## CHAD (Chondroadherin) in Homo sapiens [O15335]

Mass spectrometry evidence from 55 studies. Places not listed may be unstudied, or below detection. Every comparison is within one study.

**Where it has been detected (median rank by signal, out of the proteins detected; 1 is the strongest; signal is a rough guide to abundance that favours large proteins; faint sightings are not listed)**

NP/inner annulus fibrosus — rank 5 of 990 (1 study)
nucleus pulposus — rank 4 of 450 (2 studies, 3 to 5)
inner annulus fibrosus — rank 9 of 970 (1 study)
outer annulus fibrosus — rank 12 of 1500 (1 study)
intervertebral disc — rank 18 of 750 (2 studies, 17 to 20)
articular cartilage — rank 17 of 630 (3 studies, 5 to 30)
cartilage — rank 24 of 620 (1 study)
intervertebral disc (Homo sapiens with Mycobacterium tuberculosis) — rank 47 of 1400 (1 study)
vertebral bone — rank 32 of 360 (1 study)
skull — rank 110 of 4200 (2 studies, 60 to 160)
skull bone marrow — rank 120 of 4300 (1 study)
cartilage chondrocytes — rank 120 of 3100 (1 study)
annulus fibrosus — rank 22 of 100 (1 study)
articular cartilage deep zone — rank 23 of 99 (1 study)
articular cartilage middle zone — rank 27 of 110 (1 study)
meninges — rank 250 of 3100 (1 study)
articular cartilage superficial zone — rank 57 of 120 (1 study)
jaw bone — rank 77 of 190 (1 study)
articular chondrocytes — rank 530 of 7200 (1 study)
vertebra bone marrow — rank 510 of 5400 (1 study)
tooth dentine — rank 76 of 120 (1 study)
sputum — rank 430 of 1800 (3 studies, 340 to 560)
mitral valve — rank 560 of 3000 (1 study)
muscle-tendon tissue — rank 610 of 3000 (1 study)
vertebra — rank 870 of 5700 (1 study)
pelvis bone marrow — rank 880 of 5500 (1 study)
sonicate fluid — rank 720 of 2700 (1 study)
bronchoalveolar lavage fluid — rank 760 of 2000 (1 study)
blood plasma — rank 550 of 840 (1 study)
cerebrospinal fluid — rank 680 of 1100 (10 studies, middle half 630 to 800)
pelvis — rank 1500 of 5400 (1 study)
aortic valve — rank 1500 of 3800 (1 study)
temporal artery — rank 1800 of 4200 (1 study)
dental plaque (microbial community with Homo sapiens) — rank 1400 of 2500 (1 study)
uterine fluid — rank 1500 of 2400 (1 study)
mesenchymal stem cells — rank 1600 of 2700 (1 study)
melanoma — rank 2800 of 7300 (1 study)
occipital artery — rank 2400 of 4200 (1 study)
pancreatic islets — rank 3400 of 6900 (1 study)
midbrain organoids — rank 3300 of 6300 (1 study)
exocrine pancreas — rank 3800 of 6700 (1 study)

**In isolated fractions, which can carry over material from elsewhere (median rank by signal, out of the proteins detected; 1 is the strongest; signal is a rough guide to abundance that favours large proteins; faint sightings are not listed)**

articular cartilage explants, culture medium — rank 12 of 460 (1 study)
osteochondral explant culture medium, culture medium — rank 45 of 450 (1 study)
blood plasma, depleted of abundant proteins — rank 220 of 1100 (3 studies, 170 to 260)
cerebrospinal fluid, bead-enriched fraction — rank 320 of 1500 (1 study)
SW480 cells, culture medium — rank 940 of 5100 (1 study)

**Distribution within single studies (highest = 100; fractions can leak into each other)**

skull 100, vertebra 22, pelvis 12
stromal vascular fraction 100

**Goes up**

albumin-depleted amniotic fluid from pregnant women; about 31-33 weeks vs about 20 weeks of gestation: 4.3× (n=7)
aortic valve tissue from human patients; severe calcific aortic stenosis vs non-stenotic controls: 4.2× (n=9)
tissue-engineered human veins; reconditioning with whole blood vs decellularized: 1.4× (n=15)
decalcified lumbar vertebral cancellous bone from human cadavers; osteoblastic vs osteolytic prostate cancer bone metastasis: 1.6× (n=14)

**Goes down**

high-abundance-protein-depleted serum from adult humans; COVID-19 patients vs healthy controls: 1.8× (n=7)
sonicate fluid from arthroplasty components removed at revision surgery from people; periprosthetic joint infection vs non-infectious arthroplasty failure: 3.4× (n=24)

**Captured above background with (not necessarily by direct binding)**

human cerebrospinal fluid peptides in the flow-through of mixed-mode anion exchange glycopeptide enrichment; nanoparticle set A enrichment vs no nanoparticles: 23× (n=2)
human cerebrospinal fluid peptides in the flow-through of mixed-mode anion exchange glycopeptide enrichment; nanoparticle set B enrichment vs no nanoparticles: 4.9× (n=2)

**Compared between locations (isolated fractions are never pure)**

Homo sapiens; skull vs pelvis: 8.3× higher (n=15)
Homo sapiens; skull vs vertebra: 4.5× higher (n=15)
Homo sapiens; subacromial bursa vs supraspinatus tendon: 5.1× lower (n=7)